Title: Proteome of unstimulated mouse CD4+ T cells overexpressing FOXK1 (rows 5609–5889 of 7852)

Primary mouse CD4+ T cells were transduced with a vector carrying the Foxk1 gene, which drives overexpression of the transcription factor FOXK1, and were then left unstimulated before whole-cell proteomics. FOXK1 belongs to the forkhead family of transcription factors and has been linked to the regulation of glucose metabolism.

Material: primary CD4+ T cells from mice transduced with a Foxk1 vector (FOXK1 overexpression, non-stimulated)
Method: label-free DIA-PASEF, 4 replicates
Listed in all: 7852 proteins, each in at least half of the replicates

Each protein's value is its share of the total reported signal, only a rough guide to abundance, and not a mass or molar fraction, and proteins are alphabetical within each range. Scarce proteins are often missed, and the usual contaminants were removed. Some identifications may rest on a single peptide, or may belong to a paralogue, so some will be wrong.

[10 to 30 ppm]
RIKEN cDNA 0610012G03 gene (0610012G03Rik) [A0A0J9YTR2]; Alpha- and gamma-adaptin-binding protein p34 (Aagab) [Q8R2R3]; Kynurenine formamidase (Afmid) [Q8K4H1]; Chitobiosyldiphosphodolichol beta-mannosyltransferase (Alg1) [Q921Q3]; Dol-P-Man:Man(7)GlcNAc(2)-PP-Dol alpha-1,6-mannosyltransferase (Alg12) [Q8VDB2]; Alpha-ketoglutarate-dependent dioxygenase alkB homolog 4 (Alkbh4) [Q9D8F1]; Ankyrin repeat domain-containing protein 27 (Ankrd27) [Q3UMR0]; Ankyrin repeat and SAM domain-containing protein 1A (Anks1a) [P59672]; Rho GTPase-activating protein 19 (Arhgap19) [Q8BRH3].
Ankyrin repeat and SOCS box protein 3 (Asb3) [Q9WV72]; Ubiquitin-like protein ATG12 (Atg12) [Q9CQY1]; Polyamine-transporting ATPase 13A3 (Atp13a3) [Q5XF89]; Calcium-transporting ATPase type 2C member 1 (Atp2c1) [Q80XR2]; ATP synthase mitochondrial F1 complex assembly factor 1 (Atpaf1) [Q811I0]; Beta-1,4-galactosyltransferase 5 (B4galt5) [Q9JMK0]; Beta-1,4-glucuronyltransferase 1 (B4gat1) [Q8BWP8]; BAG family molecular chaperone regulator 2 (Bag2) [Q91YN9]; Ubiquitin carboxyl-terminal hydrolase BAP1 (Bap1) [Q99PU7].
BCAS3 microtubule associated cell migration factor (Bcas3) [Q8CCN5]; B-cell CLL/lymphoma 9-like protein (Bcl9l) [Q67FY2]; BRD4-interacting chromatin-remodeling complex-associated protein (Bicra) [F8VPZ9]; Biogenesis of lysosome-related organelles complex 1 subunit 3 (Bloc1s3) [Q5U5M8]; Biogenesis of lysosome-related organelles complex 1 subunit 4 (Bloc1s4) [Q8VED2]; Serine/threonine-protein kinase B-raf (Braf) [P28028]; Transcription factor IIIB 90 kDa subunit (Brf1) [Q8CFK2]; BTB/POZ domain-containing protein 1 (Btbd1) [P58544]; Guided entry of tail-anchored proteins factor CAMLG (Camlg) [P49070].
Coiled-coil domain containing 71 like (Ccdc71l) [E9Q4T4]; Protein Daple (Ccdc88c) [Q6VGS5]; Cyclin-T2 (Ccnt2) [Q7TQK0]; CD81 antigen (Cd81) [P35762]; T-cell surface glycoprotein CD8 beta chain (Cd8b) [P10300]; T-cell surface protein tactile (Cd96) [Q3U0X8]; Anaphase-promoting complex subunit CDC26 (Cdc26) [Q99JP4]; Threonylcarbamoyladenosine tRNA methylthiotransferase (Cdkal1) [Q91WE6]; Cyclin-dependent kinase 4 inhibitor C (Cdkn2c) [Q60772].
Centromere protein L (Cenpl) [Q3U3S3]; Centrosomal protein of 135 kDa (Cep135) [Q6P5D4]; Cilia- and flagella-associated protein 418 (Cfap418) [Q3UJP5]; Cyclic GMP-AMP synthase (Cgas) [Q8C6L5]; Chromodomain-helicase-DNA-binding protein 7 (Chd7) [A2AJK6]; Cyclin-dependent kinase 2-interacting protein (Cinp) [Q9D0V8]; Corepressor interacting with RBPJ 1 (Cir1) [Q9DA19]; Claspin (Clspn) [Q80YR7]; UMP-CMP kinase 2, mitochondrial (Cmpk2) [Q3U5Q7].
CCR4-NOT transcription complex subunit 6 (Cnot6) [Q8K3P5]; Cytochrome c oxidase assembly factor 5 (Coa5) [Q99M07]; Cytochrome c oxidase subunit 7A2, mitochondrial (Cox7a2) [P48771]; Carboxypeptidase M (Cpm) [Q80V42]; Protein CTLA-2-alpha (Ctla2a) [P12399]; Catenin alpha-1 (Ctnna1) [P26231]; CUE domain-containing protein 2 (Cuedc2) [Q9CXX9]; Protein CutA (Cuta) [Q9CQ89]; Dystroglycan 1 (Dag1) [Q62165].
Death-associated protein kinase 2 (Dapk2) [Q8VDF3]; Dual adapter for phosphotyrosine and 3-phosphotyrosine and 3-phosphoinositide (Dapp1) [Q9QXT1]; DDB1 and CUL4 associated factor 4 (Dcaf4) [A0A1Y7VNZ0]; Protein DENND6A (Dennd6a) [Q8BH65]; Dehydrogenase/reductase SDR family member 11 (Dhrs11) [Q3U0B3]; DIS3-like exonuclease 1 (Dis3l) [Q8C0S1]; Distal membrane-arm assembly complex protein 2 (Dmac2) [Q9D7K5]; DnaJ homolog subfamily B member 12 (Dnajb12) [Q9QYI4]; 2-(3-amino-3-carboxypropyl)histidine synthase subunit 1 (Dph1) [Q5NCQ5].
Diphthine--ammonia ligase (Dph6) [Q9CQ28]; Dysbindin (Dtnbp1) [Q91WZ8]; tRNA-dihydrouridine(20) synthase [NAD(P)+]-like (Dus2) [Q9D7B1]; RNA/RNP complex-1-interacting phosphatase (Dusp11) [Q6NXK5]; Transcription factor E4F1 (E4f1) [Q8CCE9]; Receptor-binding cancer antigen expressed on SiSo cells (Ebag9) [Q9D0V7]; ER degradation-enhancing alpha-mannosidase-like protein 3 (Edem3) [Q2HXL6]; EH domain binding protein 1-like 1 (Ehbp1l1) [E9QP49]; Peroxisomal bifunctional enzyme (Ehhadh) [Q9DBM2].
ELKS/RAB6-interacting/CAST family member 1 (Erc1) [V9GXP8]; Endoplasmic reticulum lectin 1 (Erlec1) [Q8VEH8]; Fanconi anemia group A protein homolog (Fanca) [Q9JL70]; FAST kinase domain-containing protein 5, mitochondrial (Fastkd5) [Q7TMV3]; L-fucose kinase (Fcsk) [Q7TMC8]; Polyphosphoinositide phosphatase (Fig4) [Q91WF7]; Choline/ethanolamine transporter FLVCR1 (Flvcr1) [B2RXV4]; FLYWCH-type zinc finger-containing protein 1 (Flywch1) [Q8CI03]; Fibromodulin (Fmod) [P50608].
Ferric-chelate reductase 1 (Frrs1) [A0A0G2JFP4]; Gigaxonin (Gan) [Q8CA72]; GAS2-like protein 3 (Gas2l3) [Q3UWW6]; Glucose-fructose oxidoreductase domain-containing protein 1 (Gfod1) [Q3UHD2]; ADP-ribosylation factor-binding protein GGA2 (Gga2) [Q6P5E6]; Glucose-induced degradation protein 4 homolog (Gid4) [Q9CPY6]; Predicted gene 12185 (Gm12185) [Q5NCB2]; Golgin subfamily A member 4 (Golga4) [Q91VW5]; Genetic suppressor element 1 (Gse1) [Q3U3C9].
GSK3B-interacting protein (Gskip) [Q8BGR8]; Granzyme A (Gzma) [P11032]; H-2 class II histocompatibility antigen, A beta chain (H2-Ab1) [P14483]; Polyamine deacetylase HDAC10 (Hdac10) [Q6P3E7]; Hdc homolog, cell cycle regulator (Heca) [Q3V1N5]; Hypoxia-inducible factor 1-alpha inhibitor (Hif1an) [Q8BLR9]; Heat shock 70 kDa protein 13 (Hspa13) [Q8BM72]; Interferon gamma (Ifng) [P01580]; Interleukin-1 receptor accessory protein (Il1rap) [Q61730].
Interleukin-2 receptor subunit beta (Il2rb) [P16297]; Inhibitor of growth protein 1 (Ing1) [Q9QXV3]; phosphatidylinositol-3,4-bisphosphate 4-phosphatase (Inpp4a) [D3YUL8]; Inositol hexakisphosphate kinase 1 (Ip6k1) [Q6PD10]; Integral membrane protein 2C (Itm2c) [Q91VK4]; Inositol 1,4,5-trisphosphate receptor-interacting protein (Itprip) [Q3TNL8]; Histone acetyltransferase KAT5 (Kat5) [Q8CHK4]; Kelch repeat and BTB domain-containing protein 2 (Kbtbd2) [G3X9X1]; BTB/POZ domain-containing adapter for CUL3-mediated RhoA degradation protein 3 (Kctd10) [Q922M3].
Kinase D-interacting substrate 220 (Kidins220) [A0A1Y7VME9]; Kinesin light chain (Klc2) [D3YXZ3]; Kelch-like protein 25 (Klhl25) [Q8R2P1]; Volume-regulated anion channel subunit LRRC8A (Lrrc8a) [Q80WG5]; Volume-regulated anion channel subunit LRRC8D (Lrrc8d) [Q8BGR2]; LYR motif-containing protein 2 (Lyrm2) [Q8R033]; Repressor of RNA polymerase III transcription MAF1 homolog (Maf1) [Q9D0U6]; Glycoprotein endo-alpha-1,2-mannosidase (Manea) [Q6NXH2]; Mitogen-activated protein kinase kinase kinase 11 (Map3k11) [Q80XI6].
Mitogen-activated protein kinase kinase kinase 5 (Map3k5) [O35099]; Mitogen-activated protein kinase kinase kinase 7 (Map3k7) [Q62073]; Mitogen-activated protein kinase 7 (Mapk7) [Q9WVS8]; Meiosis regulator and mRNA stability factor 1 (Marf1) [Q8BJ34]; non-specific serine/threonine protein kinase (Mast3) [A0A1D5RM97]; Serine/threonine-protein kinase greatwall (Mastl) [Q8C0P0]; MAP3K12-binding inhibitory protein 1 (Mbip) [Q99LQ1]; Muscleblind-like protein 2 (Mbnl2) [Q8C181]; Calcium uniporter regulatory subunit MCUb, mitochondrial (Mcub) [Q810S1].
Ribosome assembly protein METTL17, mitochondrial (Mettl17) [Q3U2U7]; Histidine protein methyltransferase 1 homolog (Mettl18) [Q9CZ09]; Mitochondrial genome maintenance exonuclease 1 (Mgme1) [Q9CXC3]; E3 ubiquitin-protein ligase MIB2 (Mib2) [Q8R516]; MICAL-like protein 1 (Micall1) [Q8BGT6]; Max-like protein X (Mlx) [O08609]; Malonyl-CoA decarboxylase, mitochondrial (Mlycd) [Q99J39]; MORF4 family-associated protein 1 (Mrfap1) [Q9CQL7]; Myb/SANT-like DNA-binding domain-containing protein 2 (Msantd2) [Q6NZR2].
NADH-ubiquinone oxidoreductase chain 3 (mt-Nd3) [P03899]; Phosphatidylinositol-3,5-bisphosphate 3-phosphatase MTMR2 (Mtmr2) [Q9Z2D1]; mevalonate kinase (Mvk) [Q3UEB4]; Deubiquitinase MYSM1 (Mysm1) [Q69Z66]; NADH dehydrogenase [ubiquinone] 1 alpha subcomplex assembly factor 3 (Ndufaf3) [Q9JKL4]; Adaptin ear-binding coat-associated protein 1 (Necap1) [Q9CR95]; Endonuclease 8-like 1 (Neil1) [Q8K4Q6]; Serine/threonine-protein kinase Nek1 (Nek1) [P51954]; Merlin (Nf2) [P46662].
Transcriptional repressor NF-X1 (Nfx1) [B1AY10]; Nuclear receptor-binding factor 2 (Nrbf2) [Q8VCQ3]; Protein FAN (Nsmaf) [O35242]; Nucleotide triphosphate diphosphatase NUDT15 (Nudt15) [Q8BG93]; Prolyl 3-hydroxylase OGFOD1 (Ogfod1) [Q3U0K8]; N-glycosylase/DNA lyase (Ogg1) [O08760]; Calcium release-activated calcium channel protein 1 (Orai1) [Q8BWG9]; Prolyl 4-hydroxylase subunit alpha-2 (P4ha2) [Q60716]; PAN2-PAN3 deadenylation complex subunit Pan3 (Pan3) [Q640Q5].
Poly(A) polymerase gamma (Papolg) [Q6PCL9]; Protein mono-ADP-ribosyltransferase PARP4 (Parp4) [E9PYK3]; Protein-L-isoaspartate O-methyltransferase domain-containing protein 2 (Pcmtd2) [Q8BHD8]; Programmed cell death 7 (Pdcd7) [Q3U2X6]; High affinity 3',5'-cyclic-AMP phosphodiesterase 7A (Pde7a) [P70453]; [Pyruvate dehydrogenase [acetyl-transferring]]-phosphatase 1, mitochondrial (Pdp1) [Q3UV70]; Platelet endothelial cell adhesion molecule (Pecam1) [Q08481]; Glucose 1,6-bisphosphate synthase (Pgm2l1) [Q8CAA7]; Pyroglutamyl-peptidase 1 (Pgpep1) [Q9ESW8].
Phosphatase and actin regulator (Phactr2) [F7D4H5]; PHD finger protein 12 (Phf12) [Q5SPL2]; 5-phosphohydroxy-L-lysine phospho-lyase (Phykpl) [Q8R1K4]; GPI alpha-1,2-mannosyltransferase 3 (Pigb) [Q9JJQ0]; Phosphatidylinositol 4-phosphate 3-kinase C2 domain-containing subunit alpha (Pik3c2a) [Q61194]; Membrane-associated tyrosine- and threonine-specific cdc2-inhibitory kinase (Pkmyt1) [Q9ESG9]; Procollagen-lysine,2-oxoglutarate 5-dioxygenase 2 (Plod2) [Q9R0B9]; DNA-directed RNA polymerase II subunit GRINL1A (Polr2m) [Q6P6I6]; Serine/threonine-protein phosphatase 6 regulatory subunit 2 (Ppp6r2) [Q8R3Q2].
PR domain containing 2, with ZNF domain (Prdm2) [A2A7B5]; Phosphatidylserine synthase 1 (Ptdss1) [Q99LH2]; Uncharacterized protein C15orf39 homolog (Q3TEI4); Uncharacterized protein C3orf38 homolog (Q3TTL0); UPF0729 protein C18orf32 homolog (Q91WE4); UPF0547 protein C16orf87 homolog (Q9CR55); Glutaminyl-peptide cyclotransferase-like protein (Qpctl) [Q8BH73]; Glutamyl-tRNA(Gln) amidotransferase subunit A, mitochondrial (Qrsl1) [Q9CZN8]; Ras-related protein Rab (Rab29) [E9QLQ7].
Ras-related protein Rab-6B (Rab6b) [P61294]; Cell cycle checkpoint protein RAD1 (Rad1) [Q9QWZ1]; RAD54 like 2 (S. cerevisiae) (Rad54l2) [E9QKL0]; RAB11-binding protein RELCH (Relch) [Q148V7]; Man(5)GlcNAc(2)-PP-dolichol translocation protein RFT1 (Rft1) [Q8C3B8]; Regulatory factor X-associated protein (Rfxap) [Q8VCG9]; GAIP/RGS19 short isoform (Rgs19) [Q8BFU4]; Ras and Rab interactor-like protein (Rinl) [Q80UW3]; E3 ubiquitin-protein ligase RLIM (Rlim) [Q9WTV7].
E3 ubiquitin-protein ligase RNF169 (Rnf169) [E9Q7F2]; E3 ubiquitin-protein ligase RNF170 (Rnf170) [Q8CBG9]; Sphingosine 1-phosphate receptor 1 (S1pr1) [O08530]; Sacsin (Sacs) [Q9JLC8]; Spindle assembly abnormal protein 6 homolog (Sass6) [Q80UK7]; Sex comb on midleg-like protein 4 (Scml4) [Q80VG1]; Semaphorin-4B (Sema4b) [Q62179]; SERTA domain-containing protein 4 (Sertad4) [A7DTG3]; SH3 domain-binding protein 2 (Sh3bp2) [Q06649].
Paired amphipathic helix protein Sin3b (Sin3b) [Q62141]; Solute carrier family 12 member 7 (Slc12a7) [Q9WVL3]; Reduced folate transporter (Slc19a1) [P41438]; Mitochondrial ornithine transporter 1 (Slc25a15) [Q9WVD5]; Mitochondrial outer membrane protein SLC25A46 (Slc25a46) [Q9CQS4]; Equilibrative nucleoside transporter 3 (Slc29a3) [Q99P65]; UDP-N-acetylglucosamine transporter (Slc35a3) [Q8R1T4]; Sodium/hydrogen exchanger 1 (Slc9a1) [Q61165]; Nonsense-mediated mRNA decay factor SMG9 (Smg9) [Q9DB90].
Sphingomyelin phosphodiesterase 2 (Smpd2) [O70572]; N-lysine methyltransferase SMYD2 (Smyd2) [Q8R5A0]; Histone-lysine N-methyltransferase SMYD3 (Smyd3) [Q9CWR2]; Beta-1-syntrophin (Sntb1) [Q99L88]; Sorbitol dehydrogenase (Sord) [Q64442]; Son of sevenless homolog 1 (Sos1) [Q62245]; Spartin (Spart) [Q8R1X6]; SPRY domain containing 3 (Spryd3) [E9Q9B3]; CMP-N-acetylneuraminate-beta-galactosamide-alpha-2,3-sialyltransferase 4 (St3gal4) [Q91Y74].
Serine/threonine-protein kinase 11-interacting protein (Stk11ip) [Q3TAA7]; Formylglycine-generating enzyme (Sumf1) [Q8R0F3]; Synaptotagmin-like protein 2 (Sytl2) [Q99N50]; Transcriptional adapter (Tada2b) [D3Z4Z0]; Transcription initiation factor TFIID subunit 11 (Taf11) [Q99JX1]; Transcription initiation factor TFIID subunit 3 (Taf3) [Q5HZG4]; Transport and Golgi organization protein 6 homolog (Tango6) [Q8C3S2]; Serine/threonine-protein kinase TAO1 (Taok1) [Q5F2E8]; Tax1-binding protein 3 (Tax1bp3) [Q9DBG9].
TBC1 domain family member 31 (Tbc1d31) [Q6NXY1]; TBC1 domain family member 4 (Tbc1d4) [Q8BYJ6]; TBC domain-containing protein kinase-like protein (Tbck) [Q8BM85]; Telomere length regulation protein TEL2 homolog (Telo2) [Q9DC40]; Methylcytosine dioxygenase TET3 (Tet3) [Q8BG87]; Mitochondrial import inner membrane translocase subunit Tim9 (Timm9) [Q9WV98]; Transmembrane protein 115 (Tmem115) [Q9WUH1]; Transmembrane protein 120A (Tmem120a) [Q8C1E7]; Transmembrane protein 186 (Tmem186) [Q9CR76].
Transmembrane protein 201 (Tmem201) [A2A8U2]; Tumor necrosis factor ligand superfamily member 11 (Tnfsf11) [O35235]; Trinucleotide repeat-containing gene 6A protein (Tnrc6a) [Q3UHK8]; Toll-interacting protein (Tollip) [Q9QZ06]; E3 ubiquitin-protein ligase Topors (Topors) [Q80Z37]; Thymocyte selection-associated high mobility group box protein TOX (Tox) [Q66JW3]; Two pore calcium channel protein 1 (Tpcn1) [Q9EQJ0]; EKC/KEOPS complex subunit Tprkb (Tprkb) [Q8QZZ7]; tRNA (cytosine(38)-C(5))-methyltransferase (Trdmt1) [O55055].
E3 ubiquitin-protein ligase TRIM8 (Trim8) [Q99PJ2]; tRNA-splicing endonuclease subunit Sen2 (Tsen2) [Q6P7W5]; Tetraspanin-6 (Tspan6) [O70401]; Testis-specific Y-encoded-like protein 1 (Tspyl1) [O88852]; 18S rRNA aminocarboxypropyltransferase (Tsr3) [Q5HZH2]; Tetratricopeptide repeat domain 14 (Ttc14) [A0A8V5I5B0]; Tubulin epsilon chain (Tube1) [Q9D6T1]; Thioredoxin, mitochondrial (Txn2) [P97493]; tRNA wybutosine-synthesizing protein 3 homolog (Tyw3) [Q8BSA9].
Ubiquitin-associated domain-containing protein 1 (Ubac1) [Q8VDI7]; Ceramide glucosyltransferase (Ugcg) [O88693]; UL16 binding protein 1 (Ulbp1) [D2CKI9]; Ubiquinol-cytochrome c reductase complex assembly factor 1 (Uqcc1) [Q9CWU6]; UDP-glucuronic acid decarboxylase 1 (Uxs1) [Q91XL3]; Guanine nucleotide exchange factor VAV2 (Vav2) [Q60992]; Tryptophan--tRNA ligase, mitochondrial (Wars2) [Q9CYK1]; WD repeat domain phosphoinositide-interacting protein 4 (Wdr45) [Q91VM3]; GATOR2 complex protein WDR59 (Wdr59) [Q8C0M0].
Protein wntless homolog (Wls) [Q6DID7]; E3 ubiquitin-protein ligase XIAP (Xiap) [Q60989]; DNA repair protein complementing XP-A cells homolog (Xpa) [Q64267]; YY1-associated factor 2 (Yaf2) [Q99LW6]; Zinc finger and BTB domain-containing protein 14 (Zbtb14) [Q08376]; Transcriptional regulator Kaiso (Zbtb33) [Q8BN78]; Zinc finger and BTB domain-containing protein 7A (Zbtb7a) [O88939]; Zinc finger CCHC domain-containing protein 9 (Zcchc9) [Q8R1J3]; AN1-type zinc finger protein 1 (Zfand1) [Q8BFR6].
AN1-type zinc finger protein 5 (Zfand5) [O88878]; Zinc finger protein 280B (Zfp280b) [Q505F4]; Zinc finger protein 512B (Zfp512b) [B7ZCR6]; Zinc finger MYND domain-containing protein 11 (Zmynd11) [Q8R5C8]; Zinc finger protein 346 (Znf346) [Q9R0B7]; Zinc finger protein 48 (Znf48) [Q3US17]; Zinc finger protein 574 (Znf574) [Q8BY46]; Zinc finger protein 609 (Znf609) [Q8BZ47]; Zinc finger protein 655 (Znf655) [Q9CZP3].
E3 ubiquitin-protein ligase ZNRF2 (Znrf2) [Q71FD5]; U2 small nuclear ribonucleoprotein auxiliary factor 35 kDa subunit-related protein 2 (Zrsr2) [Q62377].